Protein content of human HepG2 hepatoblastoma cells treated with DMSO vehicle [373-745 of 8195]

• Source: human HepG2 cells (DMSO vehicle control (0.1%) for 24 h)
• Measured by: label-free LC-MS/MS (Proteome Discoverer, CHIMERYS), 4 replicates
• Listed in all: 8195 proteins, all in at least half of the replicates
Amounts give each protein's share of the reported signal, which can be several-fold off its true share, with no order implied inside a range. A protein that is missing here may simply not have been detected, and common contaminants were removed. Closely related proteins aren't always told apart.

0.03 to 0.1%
• ABCD3 ATP-binding cassette sub-family D member 3 [P28288]
• ABCF1 ATP-binding cassette sub-family F member 1 [Q8NE71]
• ACADM Medium-chain specific acyl-CoA dehydrogenase, mitochondrial [P11310]
• ACIN1 Apoptotic chromatin condensation inducer in the nucleus [Q9UKV3]
• ACSL5 Long-chain-fatty-acid--CoA ligase 5 [Q9ULC5]
• ACSS3 Acyl-CoA synthetase short-chain family member 3, mitochondrial [Q9H6R3]
• ACTR3 Actin-related protein 3 [P61158]
• ADAR Double-stranded RNA-specific adenosine deaminase [P55265]
• AFDN Afadin [P55196]
• AFG3L2 Mitochondrial inner membrane m-AAA protease component AFG3L2 [Q9Y4W6]
• AHSA1 Activator of 90 kDa heat shock protein ATPase homolog 1 [O95433]
• ALDH3A2 Aldehyde dehydrogenase family 3 member A2 [P51648]
• ALDH5A1 Succinate-semialdehyde dehydrogenase, mitochondrial [P51649]
• ALDH6A1 Methylmalonate-semialdehyde/malonate-semialdehyde dehydrogenase [acylating], mitochondrial [Q02252]
• ANPEP Aminopeptidase N [P15144]
• ANXA6 Annexin A6 [P08133]
• APEX1 DNA repair nuclease/redox regulator APEX1 [P27695]
• API5 Apoptosis inhibitor 5 [Q9BZZ5]
• APOE Apolipoprotein E [P02649]
• ARHGDIA Rho GDP-dissociation inhibitor 1 [P52565]
• ASPH Aspartyl/asparaginyl beta-hydroxylase [Q12797]
• ATP1B1 Sodium/potassium-transporting ATPase subunit beta-1 [P05026]
• ATP5PB ATP synthase peripheral stalk subunit b, mitochondrial [P24539]
• BCAM Basal cell adhesion molecule [P50895]
• BCAP31 B-cell receptor-associated protein 31 [P51572]
• C4B Complement C4-B [P0C0L5]
• CAP1 Adenylyl cyclase-associated protein 1 [Q01518]
• CAPZB F-actin-capping protein subunit beta [P47756]
• CAT Catalase [P04040]
• CCAR1 Cell division cycle and apoptosis regulator protein 1 [Q8IX12]
• CDC5L Cell division cycle 5-like protein [Q99459]
• CHD4 Chromodomain-helicase-DNA-binding protein 4 [Q14839]
• CKAP5 Cytoskeleton-associated protein 5 [Q14008]
• CNPY2 Protein canopy homolog 2 [Q9Y2B0]
• COLGALT1 Procollagen galactosyltransferase 1 [Q8NBJ5]
• COPG1 Coatomer subunit gamma-1 [Q9Y678]
• COX4I1 Cytochrome c oxidase subunit 4 isoform 1, mitochondrial [P13073]
• COX5B Cytochrome c oxidase subunit 5B, mitochondrial [P10606]
• CPOX Oxygen-dependent coproporphyrinogen-III oxidase, mitochondrial [P36551]
• CPVL Probable serine carboxypeptidase CPVL [Q9H3G5]
• CYB5A Cytochrome b5 [P00167]
• CYB5B Cytochrome b5 type B [O43169]
• CYP27A1 Sterol 26-hydroxylase, mitochondrial [Q02318]
• DAD1 Dolichyl-diphosphooligosaccharide--protein glycosyltransferase subunit DAD1 [P61803]
• DDX18 ATP-dependent RNA helicase DDX18 [Q9NVP1]
• DDX23 Probable ATP-dependent RNA helicase DDX23 [Q9BUQ8]
• DDX39B Spliceosome RNA helicase DDX39B [Q13838]
• DDX3X ATP-dependent RNA helicase DDX3X [O00571]
• DDX42 ATP-dependent RNA helicase DDX42 [Q86XP3]
• DDX46 Probable ATP-dependent RNA helicase DDX46 [Q7L014]
• DDX49 Probable ATP-dependent RNA helicase DDX49 [Q9Y6V7]
• DHCR24 Delta(24)-sterol reductase [Q15392]
• DLAT Dihydrolipoyllysine-residue acetyltransferase component of pyruvate dehydrogenase complex, mitochondrial [P10515]
• DLD Dihydrolipoyl dehydrogenase, mitochondrial [P09622]
• DNAJB11 DnaJ homolog subfamily B member 11 [Q9UBS4]
• DSP Desmoplakin [P15924]
• ECI2 Enoyl-CoA delta isomerase 2 [O75521]
• EEA1 Early endosome antigen 1 [Q15075]
• EEF1D Elongation factor 1-delta [P29692]
• EIF2S2 Eukaryotic translation initiation factor 2 subunit 2 [P20042]
• EIF3C Eukaryotic translation initiation factor 3 subunit C [Q99613]
• EIF3E Eukaryotic translation initiation factor 3 subunit E [P60228]
• EIF3L Eukaryotic translation initiation factor 3 subunit L [Q9Y262]
• EIF4G1 Eukaryotic translation initiation factor 4 gamma 1 [Q04637]
• EIF5B Eukaryotic translation initiation factor 5B [O60841]
• EIF6 Eukaryotic translation initiation factor 6 [P56537]
• EMC1 ER membrane protein complex subunit 1 [Q8N766]
• EPPK1 Epiplakin [P58107]
• ERMP1 Endoplasmic reticulum metallopeptidase 1 [Q7Z2K6]
• ERO1A ERO1-like protein alpha [Q96HE7]
• ERP29 Endoplasmic reticulum resident protein 29 [P30040]
• EZR Ezrin [P15311]
• FABP1 Fatty acid-binding protein, liver [P07148]
• FARP1 FERM, ARHGEF and pleckstrin domain-containing protein 1 [Q9Y4F1]
• FAU Ubiquitin-like FUBI-ribosomal protein eS30 fusion protein [P62861]
• FDFT1 Squalene synthase [P37268]
• FKBP4 Peptidyl-prolyl cis-trans isomerase FKBP4 [Q02790]
• FTSJ3 pre-rRNA 2'-O-ribose RNA methyltransferase FTSJ3 [Q8IY81]
• G3BP1 Ras GTPase-activating protein-binding protein 1 [Q13283]
• G6PD Glucose-6-phosphate 1-dehydrogenase [P11413]
• GART Trifunctional purine biosynthetic protein adenosine-3 [P22102]
• GFM1 Elongation factor G, mitochondrial [Q96RP9]
• GFPT1 Glutamine--fructose-6-phosphate aminotransferase [isomerizing] 1 [Q06210]
• GK Glycerol kinase [P32189]
• GLB1 Beta-galactosidase [P16278]
• GLS Glutaminase kidney isoform, mitochondrial [O94925]
• GOLGB1 Golgin subfamily B member 1 [Q14789]
• GPC3 Glypican-3 [P51654]
• GTPBP4 GTP-binding protein 4 [Q9BZE4]
• H2AC18 Histone H2A type 2-A [Q6FI13]
• HACD3 Very-long-chain (3R)-3-hydroxyacyl-CoA dehydratase 3 [Q9P035]
• HEXB Beta-hexosaminidase subunit beta [P07686]
• HMGB1 High mobility group protein B1 [P09429]
• HNRNPDL Heterogeneous nuclear ribonucleoprotein D-like [O14979]
• HNRNPH3 Heterogeneous nuclear ribonucleoprotein H3 [P31942]
• HSD17B11 Estradiol 17-beta-dehydrogenase 11 [Q8NBQ5]
• HSDL2 Hydroxysteroid dehydrogenase-like protein 2 [Q6YN16]
• HSPH1 Heat shock protein 105 kDa [Q92598]
• ICAM1 Intercellular adhesion molecule 1 [P05362]
• IGF2BP2 Insulin-like growth factor 2 mRNA-binding protein 2 [Q9Y6M1]
• IGF2BP3 Insulin-like growth factor 2 mRNA-binding protein 3 [O00425]
• IPO5 Importin-5 [O00410]
• IQGAP2 Ras GTPase-activating-like protein IQGAP2 [Q13576]
• ITGB1 Integrin beta-1 [P05556]
• ITPR2 Inositol 1,4,5-trisphosphate-gated calcium channel ITPR2 [Q14571]
• KHDRBS1 KH domain-containing, RNA-binding, signal transduction-associated protein 1 [Q07666]
• KHSRP Far upstream element-binding protein 2 [Q92945]
• KIF5B Kinesin-1 heavy chain [P33176]
• KPNA2 Importin subunit alpha-1 [P52292]
• LAMA5 Laminin subunit alpha-5 [O15230]
• LAMB1 Laminin subunit beta-1 [P07942]
• LARS1 Leucine--tRNA ligase, cytoplasmic [Q9P2J5]
• LBR Delta(14)-sterol reductase LBR [Q14739]
• LETM1 Mitochondrial proton/calcium exchanger protein [O95202]
• LMO7 LIM domain only protein 7 [Q8WWI1]
• LRP1 Prolow-density lipoprotein receptor-related protein 1 [Q07954]
• MARS1 Methionine--tRNA ligase, cytoplasmic [P56192]
• MCCC2 Methylcrotonoyl-CoA carboxylase beta chain, mitochondrial [Q9HCC0]
• MCM3 DNA replication licensing factor MCM3 [P25205]
• MCM6 DNA replication licensing factor MCM6 [Q14566]
• MDN1 Midasin [Q9NU22]
• MESD LRP chaperone MESD [Q14696]
• MIF Macrophage migration inhibitory factor [P14174]
• MKI67 Proliferation marker protein Ki-67 [P46013]
• MMUT Methylmalonyl-CoA mutase, mitochondrial [P22033]
• MRPL45 Large ribosomal subunit protein mL45 [Q9BRJ2]
• MTCH2 Mitochondrial carrier homolog 2 [Q9Y6C9]
• MTREX Exosome RNA helicase MTR4 [P42285]
• MYO1B Unconventional myosin-Ib [O43795]
• NANS N-acetylneuraminate-9-phosphate synthase [Q9NR45]
• NARS1 Asparagine--tRNA ligase, cytoplasmic [O43776]
• NASP Nuclear autoantigenic sperm protein [P49321]
• NAT10 RNA cytidine acetyltransferase [Q9H0A0]
• NDUFS2 NADH dehydrogenase [ubiquinone] iron-sulfur protein 2, mitochondrial [O75306]
• NEU1 Sialidase-1 [Q99519]
• NME1 Nucleoside diphosphate kinase A [P15531]
• NNT NAD(P) transhydrogenase, mitochondrial [Q13423]
• NOP2 28S rRNA (cytosine(4447)-C(5))-methyltransferase [P46087]
• NOP56 Nucleolar protein 56 [O00567]
• NOP58 Nucleolar protein 58 [Q9Y2X3]
• NPC2 NPC intracellular cholesterol transporter 2 [P61916]
• NPEPPS Puromycin-sensitive aminopeptidase [P55786]
• NUP155 Nuclear pore complex protein Nup155 [O75694]
• NUP210 Nuclear pore membrane glycoprotein 210 [Q8TEM1]
• NUP93 Nuclear pore complex protein Nup93 [Q8N1F7]
• NUP98 Nuclear pore complex protein Nup98-Nup96 [P52948]
• OLA1 Obg-like ATPase 1 [Q9NTK5]
• OPA1 Dynamin-like GTPase OPA1, mitochondrial [O60313]
• P3H1 Prolyl 3-hydroxylase 1 [Q32P28]
• PABPC1 Polyadenylate-binding protein 1 [P11940]
• PDHA1 Pyruvate dehydrogenase E1 component subunit alpha, somatic form, mitochondrial [P08559]
• PDIA5 Protein disulfide-isomerase A5 [Q14554]
• PECR Peroxisomal trans-2-enoyl-CoA reductase [Q9BY49]
• PEG10 Retrotransposon-derived protein PEG10 [Q86TG7]
• PEG3 Paternally-expressed gene 3 protein [Q9GZU2]
• PGM1 Phosphoglucomutase-1 [P36871]
• PLOD1 Procollagen-lysine,2-oxoglutarate 5-dioxygenase 1 [Q02809]
• PLOD3 Multifunctional procollagen lysine hydroxylase and glycosyltransferase LH3 [O60568]
• PMPCB Mitochondrial-processing peptidase subunit beta [O75439]
• PNN Pinin [Q9H307]
• PNPT1 Polyribonucleotide nucleotidyltransferase 1, mitochondrial [Q8TCS8]
• PON2 Serum paraoxonase/arylesterase 2 [Q15165]
• PPP2R1A Serine/threonine-protein phosphatase 2A 65 kDa regulatory subunit A alpha isoform [P30153]
• PRMT1 Protein arginine N-methyltransferase 1 [Q99873]
• PSAP Prosaposin [P07602]
• PSAT1 Phosphoserine aminotransferase [Q9Y617]
• PSMC1 26S proteasome regulatory subunit 4 [P62191]
• PSMC3 26S proteasome regulatory subunit 6A [P17980]
• PSMC4 26S proteasome regulatory subunit 6B [P43686]
• PSMC5 26S proteasome regulatory subunit 8 [P62195]
• PSMC6 26S proteasome regulatory subunit 10B [P62333]
• PSMD1 26S proteasome non-ATPase regulatory subunit 1 [Q99460]
• PSMD11 26S proteasome non-ATPase regulatory subunit 11 [O00231]
• PSMD13 26S proteasome non-ATPase regulatory subunit 13 [Q9UNM6]
• PSMD2 26S proteasome non-ATPase regulatory subunit 2 [Q13200]
• PSMD3 26S proteasome non-ATPase regulatory subunit 3 [O43242]
• PSME1 Proteasome activator complex subunit 1 [Q06323]
• PTGES3 Prostaglandin E synthase 3 [Q15185]
• PTK7 Inactive tyrosine-protein kinase 7 [Q13308]
• PYGB Glycogen phosphorylase, brain form [P11216]
• RAD50 DNA repair protein RAD50 [Q92878]
• RANGAP1 Ran GTPase-activating protein 1 [P46060]
• RBM14 RNA-binding protein 14 [Q96PK6]
• RBM25 RNA-binding protein 25 [P49756]
• RBM39 RNA-binding protein 39 [Q14498]
• RCC1 Regulator of chromosome condensation [P18754]
• RNPS1 RNA-binding protein with serine-rich domain 1 [Q15287]
• ROCK2 Rho-associated protein kinase 2 [O75116]
• RPL18A Large ribosomal subunit protein eL20 [Q02543]
• RPL24 Large ribosomal subunit protein eL24 [P83731]
• RPL30 Large ribosomal subunit protein eL30 [P62888]
• RPL31 Large ribosomal subunit protein eL31 [P62899]
• RPL32 Large ribosomal subunit protein eL32 [P62910]
• RPL35A Large ribosomal subunit protein eL33 [P18077]
• RPLP2 Large ribosomal subunit protein P2 [P05387]
• RPS10 Small ribosomal subunit protein eS10 [P46783]
• RPS12 Small ribosomal subunit protein eS12 [P25398]
• RPS17 Small ribosomal subunit protein eS17 [P08708]
• RPS19 Small ribosomal subunit protein eS19 [P39019]
• RPS20 Small ribosomal subunit protein uS10 [P60866]
• RPS21 Small ribosomal subunit protein eS21 [P63220]
• RPS25 Small ribosomal subunit protein eS25 [P62851]
• RPS28 Small ribosomal subunit protein eS28 [P62857]
• RPS5 Small ribosomal subunit protein uS7 [P46782]
• RPS6KA3 Ribosomal protein S6 kinase alpha-3 [P51812]
• RRP12 RRP12-like protein [Q5JTH9]
• RTCB RNA-splicing ligase RtcB homolog [Q9Y3I0]
• RUVBL1 RuvB-like 1 [Q9Y265]
• RUVBL2 RuvB-like 2 [Q9Y230]
• SCFD1 Sec1 family domain-containing protein 1 [Q8WVM8]
• SCP2 Sterol carrier protein 2 [P22307]
• SEC22B Vesicle-trafficking protein SEC22b [O75396]
• SEC23A Protein transport protein Sec23A [Q15436]
• SEC31A Protein transport protein Sec31A [O94979]
• SEC61A1 Protein transport protein Sec61 subunit alpha isoform 1 [P61619]
• SEPTIN9 Septin-9 [Q9UHD8]
• SF3A3 Splicing factor 3A subunit 3 [Q12874]
• SF3B2 Splicing factor 3B subunit 2 [Q13435]
• SFXN1 Sideroflexin-1 [Q9H9B4]
• SLC16A1 Monocarboxylate transporter 1 [P53985]
• SLC25A1 Tricarboxylate transport protein, mitochondrial [P53007]
• SLC2A3 Solute carrier family 2, facilitated glucose transporter member 3 [P11169]
• SLC39A14 Metal cation symporter ZIP14 [Q15043]
• SLC4A1AP Kanadaptin [Q9BWU0]
• SLC7A5 Large neutral amino acids transporter small subunit 1 [Q01650]
• SMCHD1 Structural maintenance of chromosomes flexible hinge domain-containing protein 1 [A6NHR9]
• SNRNP70 U1 small nuclear ribonucleoprotein 70 kDa [P08621]
• SNRPA1 U2 small nuclear ribonucleoprotein A' [P09661]
• SNTB1 Beta-1-syntrophin [Q13884]
• SON Protein SON [P18583]
• SRPRA Signal recognition particle receptor subunit alpha [P08240]
• SRPRB Signal recognition particle receptor subunit beta [Q9Y5M8]
• SRRM2 Serine/arginine repetitive matrix protein 2 [Q9UQ35]
• SRRT Serrate RNA effector molecule homolog [Q9BXP5]
• SSR1 Translocon-associated protein subunit alpha [P43307]
• SSR4 Translocon-associated protein subunit delta [P51571]
• SSRP1 FACT complex subunit SSRP1 [Q08945]
• STOM Stomatin [P27105]
• STOML2 Stomatin-like protein 2, mitochondrial [Q9UJZ1]
• SUCLA2 Succinate--CoA ligase [ADP-forming] subunit beta, mitochondrial [Q9P2R7]
• SUCLG2 Succinate--CoA ligase [GDP-forming] subunit beta, mitochondrial [Q96I99]
• SURF4 Surfeit locus protein 4 [O15260]
• TALDO1 Transaldolase [P37837]
• TARS1 Threonine--tRNA ligase 1, cytoplasmic [P26639]
• TECR Very-long-chain enoyl-CoA reductase [Q9NZ01]
• THRAP3 Thyroid hormone receptor-associated protein 3 [Q9Y2W1]
• TIMM44 Mitochondrial import inner membrane translocase subunit TIM44 [O43615]
• TJP2 Tight junction protein 2 [Q9UDY2]
• TKFC Triokinase/FMN cyclase [Q3LXA3]
• TM9SF4 Transmembrane 9 superfamily member 4 [Q92544]
• TMED9 Transmembrane emp24 domain-containing protein 9 [Q9BVK6]
• TMX1 Thioredoxin-related transmembrane protein 1 [Q9H3N1]
• TOMM70 Mitochondrial import receptor subunit TOM70 [O94826]
• TOP2A DNA topoisomerase 2-alpha [P11388]
• TST Thiosulfate sulfurtransferase [Q16762]
• U2SURP U2 snRNP-associated SURP motif-containing protein [O15042]
• UFL1 E3 UFM1-protein ligase 1 [O94874]
• UGP2 UTP--glucose-1-phosphate uridylyltransferase [Q16851]
• UQCRFS1 Cytochrome b-c1 complex subunit Rieske, mitochondrial [P47985]
• USO1 General vesicular transport factor p115 [O60763]
• UTP20 Small subunit processome component 20 homolog [O75691]
• VAT1 Synaptic vesicle membrane protein VAT-1 homolog [Q99536]
• VCL Vinculin [P18206]
• VPS35 Vacuolar protein sorting-associated protein 35 [Q96QK1]
• WDR1 WD repeat-containing protein 1 [O75083]
• XPO1 Exportin-1 [O14980]
• XRN2 5'-3' exoribonuclease 2 [Q9H0D6]
• YARS1 Tyrosine--tRNA ligase, cytoplasmic [P54577]
• YBX1 Y-box-binding protein 1 [P67809]
• YWHAQ 14-3-3 protein theta [P27348]

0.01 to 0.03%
• ACSF2 Medium-chain acyl-CoA ligase ACSF2, mitochondrial [Q96CM8]
• ACTR2 Actin-related protein 2 [P61160]
• AGRN Agrin [O00468]
• AHCTF1 Protein ELYS [Q8WYP5]
• AIMP1 Aminoacyl tRNA synthase complex-interacting multifunctional protein 1 [Q12904]
• ALYREF THO complex subunit 4 [Q86V81]
• AP2A1 AP-2 complex subunit alpha-1 [O95782]
• AP2B1 AP-2 complex subunit beta [P63010]
• ARPC2 Actin-related protein 2/3 complex subunit 2 [O15144]
• BAZ1B Tyrosine-protein kinase BAZ1B [Q9UIG0]
• CACYBP Calcyclin-binding protein [Q9HB71]
• CAPZA1 F-actin-capping protein subunit alpha-1 [P52907]
• CCAR2 Cell cycle and apoptosis regulator protein 2 [Q8N163]
• CCDC47 PAT complex subunit CCDC47 [Q96A33]
• CDC37 Hsp90 co-chaperone Cdc37 [Q16543]
• CDC42 Cell division control protein 42 homolog [P60953]
• CKB Creatine kinase B-type [P12277]
• CNOT1 CCR4-NOT transcription complex subunit 1 [A5YKK6]
• COMT Catechol O-methyltransferase [P21964]
• CORO1C Coronin-1C [Q9ULV4]
• COX7A2 Cytochrome c oxidase subunit 7A2, mitochondrial [P14406]
• CPSF1 Cleavage and polyadenylation specificity factor subunit 1 [Q10570]
• CYC1 Cytochrome c1, heme protein, mitochondrial [P08574]
• CYCS Cytochrome c [P99999]
• DDX6 Probable ATP-dependent RNA helicase DDX6 [P26196]
• DEK Protein DEK [P35659]
• DHX30 ATP-dependent RNA helicase DHX30 [Q7L2E3]
• DKC1 H/ACA ribonucleoprotein complex subunit DKC1 [O60832]
• DLST Dihydrolipoyllysine-residue succinyltransferase component of 2-oxoglutarate dehydrogenase complex, mitochondrial [P36957]
• DNAJA2 DnaJ homolog subfamily A member 2 [O60884]
• ECI1 Enoyl-CoA delta isomerase 1, mitochondrial [P42126]
• EDC4 Enhancer of mRNA-decapping protein 4 [Q6P2E9]
• EEF1B2 Elongation factor 1-beta [P24534]
• EIF3G Eukaryotic translation initiation factor 3 subunit G [O75821]
• EIF3I Eukaryotic translation initiation factor 3 subunit I [Q13347]
• EIF4G2 Eukaryotic translation initiation factor 4 gamma 2 [P78344]
• ENPP1 Ectonucleotide pyrophosphatase/phosphodiesterase family member 1 [P22413]
• ERP44 Endoplasmic reticulum resident protein 44 [Q9BS26]
• ETF1 Eukaryotic peptide chain release factor subunit 1 [P62495]
• FARSA Phenylalanine--tRNA ligase alpha subunit [Q9Y285]
• FARSB Phenylalanine--tRNA ligase beta subunit [Q9NSD9]
• GGH Gamma-glutamyl hydrolase [Q92820]
• GMDS GDP-mannose 4,6 dehydratase [O60547]
• GNL3 Guanine nucleotide-binding protein-like 3 [Q9BVP2]
• GRPEL1 GrpE protein homolog 1, mitochondrial [Q9HAV7]
• GSTO1 Glutathione S-transferase omega-1 [P78417]
• GTF3C1 General transcription factor 3C polypeptide 1 [Q12789]
• H1-4 Histone H1.4 [P10412]
• HADH Hydroxyacyl-coenzyme A dehydrogenase, mitochondrial [Q16836]
• HK2 Hexokinase-2 [P52789]
• HNRNPA0 Heterogeneous nuclear ribonucleoprotein A0 [Q13151]
• HP1BP3 Heterochromatin protein 1-binding protein 3 [Q5SSJ5]
• IKBIP Inhibitor of nuclear factor kappa-B kinase-interacting protein [Q70UQ0]
• IMPDH2 Inosine-5'-monophosphate dehydrogenase 2 [P12268]
• IPO4 Importin-4 [Q8TEX9]
• IVD Isovaleryl-CoA dehydrogenase, mitochondrial [P26440]
• LAP3 Cytosol aminopeptidase [P28838]
• MAN2A1 Alpha-mannosidase 2 [Q16706]
• MAP4 Microtubule-associated protein 4 [P27816]
• MCM2 DNA replication licensing factor MCM2 [P49736]
• MCM4 DNA replication licensing factor MCM4 [P33991]
• MCM7 DNA replication licensing factor MCM7 [P33993]
• MGST2 Microsomal glutathione S-transferase 2 [Q99735]
• MOV10 Helicase MOV-10 [Q9HCE1]
• MPST 3-mercaptopyruvate sulfurtransferase [P25325]
• MRPS26 Small ribosomal subunit protein mS26 [Q9BYN8]
• MTHFD1L Monofunctional C1-tetrahydrofolate synthase, mitochondrial [Q6UB35]
• MTHFD2 Bifunctional methylenetetrahydrofolate dehydrogenase/cyclohydrolase, mitochondrial [P13995]
• PABPN1 Polyadenylate-binding protein 2 [Q86U42]
• PGAM5 Serine/threonine-protein phosphatase PGAM5, mitochondrial [Q96HS1]
• PLOD2 Procollagen-lysine,2-oxoglutarate 5-dioxygenase 2 [O00469]
• PMPCA Mitochondrial-processing peptidase subunit alpha [Q10713]
• POLR2A DNA-directed RNA polymerase II subunit RPB1 [P24928]
• PSMD6 26S proteasome non-ATPase regulatory subunit 6 [Q15008]
• PSME3 Proteasome activator complex subunit 3 [P61289]
• PSPC1 Paraspeckle component 1 [Q8WXF1]
• PTCD3 Small ribosomal subunit protein mS39 [Q96EY7]
• RIF1 Telomere-associated protein RIF1 [Q5UIP0]
• RPL36 Large ribosomal subunit protein eL36 [Q9Y3U8]
• RTN4 Reticulon-4 [Q9NQC3]
• SEPTIN2 Septin-2 [Q15019]
• SET Protein SET [Q01105]
• SLC1A5 Neutral amino acid transporter B(0) [Q15758]
• SNRPB Small nuclear ribonucleoprotein-associated proteins B and B' [P14678]
• SOD2 Superoxide dismutase [Mn], mitochondrial [P04179]
• SORD Sorbitol dehydrogenase [Q00796]
• SRSF9 Serine/arginine-rich splicing factor 9 [Q13242]
• SSBP1 Single-stranded DNA-binding protein, mitochondrial [Q04837]
• STIP1 Stress-induced-phosphoprotein 1 [P31948]
• TIMM50 Mitochondrial import inner membrane translocase subunit TIM50 [Q3ZCQ8]
• TM9SF3 Transmembrane 9 superfamily member 3 [Q9HD45]
• TMED5 Transmembrane emp24 domain-containing protein 5 [Q9Y3A6]
• TOMM22 Mitochondrial import receptor subunit TOM22 homolog [Q9NS69]
• TOMM40 Mitochondrial import receptor subunit TOM40 homolog [O96008]
• TRMT10C tRNA methyltransferase 10 homolog C [Q7L0Y3]
• TSFM Elongation factor Ts, mitochondrial [P43897]
• TUBA4A Tubulin alpha-4A chain [P68366]
• U2AF2 Splicing factor U2AF 65 kDa subunit [P26368]
• UBE2N Ubiquitin-conjugating enzyme E2 N [P61088]
• UPF1 Regulator of nonsense transcripts 1 [Q92900]
• VWA8 von Willebrand factor A domain-containing protein 8 [A3KMH1]
• ZFR Zinc finger RNA-binding protein [Q96KR1]
• ZMPSTE24 CAAX prenyl protease 1 homolog [O75844]